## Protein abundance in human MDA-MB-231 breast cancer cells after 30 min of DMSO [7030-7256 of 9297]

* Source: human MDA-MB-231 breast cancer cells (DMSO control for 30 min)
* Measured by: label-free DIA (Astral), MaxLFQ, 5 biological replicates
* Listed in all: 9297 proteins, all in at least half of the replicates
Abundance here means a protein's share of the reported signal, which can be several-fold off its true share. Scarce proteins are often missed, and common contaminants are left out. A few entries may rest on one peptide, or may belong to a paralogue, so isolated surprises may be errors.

* TCAF2 — 3.5 ppm
* TOPBP1 — 3.5 ppm
* CROCC — 3.5 ppm
* TICRR — 3.5 ppm
* ZNF618 — 3.5 ppm
* TRIM36 — 3.5 ppm
* MINDY2 — 3.5 ppm
* EYA3 — 3.5 ppm
* JADE1 — 3.5 ppm
* NUDT12 — 3.5 ppm
* MMACHC — 3.5 ppm
* SUPT7L — 3.5 ppm
* BICRA — 3.5 ppm
* NRBP2 — 3.5 ppm
* ARL6 — 3.5 ppm
* CENPI — 3.5 ppm
* BMPR2 — 3.5 ppm
* QRSL1 — 3.5 ppm
* SMCR8 — 3.5 ppm
* LRP5 — 3.5 ppm
* AP5M1 — 3.5 ppm
* ITGA1 — 3.5 ppm
* LARP6 — 3.5 ppm
* ITGB3BP — 3.5 ppm
* TRNAU1AP — 3.5 ppm
* DENND1A — 3.5 ppm
* TAF1A — 3.5 ppm
* RHBDD1 — 3.4 ppm
* EDNRB — 3.4 ppm
* INO80 — 3.4 ppm
* GDPGP1 — 3.4 ppm
* PRELID1 — 3.4 ppm
* CEP72 — 3.4 ppm
* CDC25C — 3.4 ppm
* BICC1 — 3.4 ppm
* CCNC — 3.4 ppm
* BTBD1 — 3.4 ppm
* INPP5E — 3.4 ppm
* RUFY3 — 3.4 ppm
* FBXL6 — 3.4 ppm
* CERS5 — 3.4 ppm
* BRPF1 — 3.4 ppm
* MTNAP1 — 3.4 ppm
* RNF168 — 3.4 ppm
* MCEE — 3.4 ppm
* ATXN7 — 3.4 ppm
* CBLB — 3.4 ppm
* PABIR1 — 3.4 ppm
* PEX1 — 3.4 ppm
* KDM8 — 3.4 ppm
* FANCA — 3.4 ppm
* XAGE1A — 3.4 ppm, seen in 4 of 5
* EPC2 — 3.4 ppm
* ISG20L2 — 3.4 ppm
* TAPT1 — 3.4 ppm
* NSMAF — 3.4 ppm
* GNPTG — 3.4 ppm
* PHF19 — 3.4 ppm
* TRPS1 — 3.4 ppm
* UBE2J2 — 3.4 ppm
* ZNHIT3 — 3.3 ppm
* THEM4 — 3.3 ppm
* CCSER2 — 3.3 ppm
* PLEKHA1 — 3.3 ppm
* ZFX — 3.3 ppm
* METTL15 — 3.3 ppm
* SCML2 — 3.3 ppm
* RC3H1 — 3.3 ppm
* CNNM4 — 3.3 ppm
* BMP4 — 3.3 ppm
* KHNYN — 3.3 ppm
* AFG1L — 3.3 ppm
* EXOG — 3.3 ppm
* EEPD1 — 3.3 ppm
* NIPAL3 — 3.3 ppm
* DUS1L — 3.3 ppm
* TMEM9B — 3.3 ppm
* SELENOT — 3.3 ppm, seen in 4 of 5
* ATAT1 — 3.3 ppm
* R3HCC1L — 3.3 ppm
* HSP90AA4P — 3.3 ppm
* MED13 — 3.3 ppm
* GRB7 — 3.3 ppm
* SSX2IP — 3.3 ppm
* MYO1D — 3.3 ppm
* CYP27A1 — 3.3 ppm
* AMY1B/AMY1C/AMY1A/… — 3.3 ppm
* FSAF1 — 3.3 ppm
* TM7SF3 — 3.3 ppm
* FAM174A — 3.3 ppm
* GTPBP2 — 3.3 ppm
* CA2 — 3.3 ppm
* SEZ6L2 — 3.3 ppm
* PIGO — 3.3 ppm
* PANK3 — 3.3 ppm
* SHROOM1 — 3.3 ppm
* COQ5 — 3.3 ppm
* IDS — 3.3 ppm
* VPS54 — 3.3 ppm
* SCAP — 3.2 ppm
* RAD54B — 3.2 ppm
* ZBTB4 — 3.2 ppm
* TLK1 — 3.2 ppm
* TGS1 — 3.2 ppm
* PCDH1 — 3.2 ppm
* ZNF806 — 3.2 ppm
* ARID5B — 3.2 ppm
* NARF — 3.2 ppm
* FBH1 — 3.2 ppm
* KANSL1 — 3.2 ppm
* E2F3 — 3.2 ppm
* RWDD2B — 3.2 ppm
* ARL15 — 3.2 ppm
* CKMT1A — 3.2 ppm, seen in 3 of 5
* BMPR1A — 3.2 ppm
* SEC61A2 — 3.2 ppm
* ARHGAP11A — 3.2 ppm
* ZNF106 — 3.2 ppm
* TFEB — 3.2 ppm
* FYTTD1 — 3.2 ppm
* KATNBL1 — 3.2 ppm
* STX1A — 3.2 ppm
* DGKA — 3.2 ppm
* ERAP2 — 3.2 ppm
* GID4 — 3.2 ppm
* IFT122 — 3.2 ppm
* RBPMS — 3.2 ppm
* CYLD — 3.2 ppm
* SENP6 — 3.2 ppm
* UQCC4 — 3.2 ppm
* DAND5 — 3.2 ppm, seen in 3 of 5
* CDC7 — 3.2 ppm
* EPPK1 — 3.2 ppm, seen in 4 of 5
* UNC119 — 3.2 ppm
* PIAS3 — 3.2 ppm
* CCSAP — 3.2 ppm
* METAP1D — 3.2 ppm
* RBM45 — 3.2 ppm
* TLCD4 — 3.2 ppm
* SLC6A6 — 3.2 ppm
* KMT2C — 3.2 ppm
* POT1 — 3.1 ppm
* MXRA8 — 3.1 ppm
* LETMD1 — 3.1 ppm
* CCDC8 — 3.1 ppm
* TPST1 — 3.1 ppm
* TTC8 — 3.1 ppm
* SKP2 — 3.1 ppm
* RAB20 — 3.1 ppm
* PKN3 — 3.1 ppm
* OGN — 3.1 ppm
* FANCD2 — 3.1 ppm
* COMP — 3.1 ppm
* STEAP1 — 3.1 ppm
* FERRY3 — 3.1 ppm
* GGT1 — 3.1 ppm
* GRAMD1A — 3.1 ppm
* CCDC85B — 3.1 ppm
* RAD54L2 — 3.1 ppm
* APOBEC3G — 3.1 ppm
* TREX1 — 3.1 ppm
* NEO1 — 3.1 ppm
* NFIA — 3.1 ppm
* SLC20A2 — 3.1 ppm
* ALDH3A1 — 3.1 ppm
* CTBS — 3.1 ppm
* CGN — 3.1 ppm
* NAGPA — 3.1 ppm
* ZBTB9 — 3.1 ppm
* LRRC8D — 3.1 ppm
* CEP20 — 3.1 ppm
* MBTPS1 — 3.1 ppm
* SECTM1 — 3.1 ppm
* DHRS13 — 3.1 ppm
* SVBP — 3.1 ppm, seen in 4 of 5
* TAGLN3 — 3.1 ppm, seen in 4 of 5
* ATP10D — 3.1 ppm
* OFD1 — 3.1 ppm
* IRF9 — 3.1 ppm
* ADRB2 — 3.1 ppm
* GZF1 — 3.1 ppm
* SULT1A1 — 3.1 ppm
* CNIH3 — 3.1 ppm
* PITPNM1 — 3 ppm
* AMACR — 3 ppm
* TDG — 3 ppm, seen in 4 of 5
* SESN2 — 3 ppm
* CLMP — 3 ppm
* MZT2A — 3 ppm
* FCHSD2 — 3 ppm
* BTD — 3 ppm
* TMEM185B — 3 ppm
* TNS4 — 3 ppm
* THAP4 — 3 ppm
* CTC1 — 3 ppm
* RNF187 — 3 ppm
* TNIP2 — 3 ppm
* ZDHHC6 — 3 ppm
* HIRA — 3 ppm
* PXMP2 — 3 ppm
* CLCN4 — 3 ppm
* IFT57 — 3 ppm
* CDKN1B — 3 ppm
* MGMT — 3 ppm, seen in 4 of 5
* ZNF395 — 3 ppm
* SMIM26 — 3 ppm
* AP1S3 — 3 ppm
* PNMA1 — 3 ppm
* ENC1 — 3 ppm
* B3GALT6 — 3 ppm
* KIFC3 — 3 ppm
* CNOT6L — 3 ppm
* CPM — 3 ppm
* VASN — 3 ppm
* KAT5 — 3 ppm
* NUS1 — 3 ppm
* ARRDC1 — 3 ppm
* ZNF384 — 3 ppm
* PHF20 — 3 ppm
* TRIM22 — 3 ppm
* SPIN2B — 3 ppm
* CLIP4 — 3 ppm
* STS — 3 ppm
* DENND4A — 3 ppm
* SLC35C2 — 3 ppm, seen in 3 of 5
* LRR1 — 3 ppm
* SLC27A3 — 3 ppm